**NAD(+) hydrolase SARM1 (sarm1) in Danio rerio**

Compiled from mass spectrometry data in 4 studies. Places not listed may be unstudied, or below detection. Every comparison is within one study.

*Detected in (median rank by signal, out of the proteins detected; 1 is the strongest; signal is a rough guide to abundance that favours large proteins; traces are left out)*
- sperm	#460 of 4700 (1 study)
- retina	#520 of 1300 (1 study)
- brain	#460 of 800 (1 study)
- embryo	#3700 of 7700 (1 study)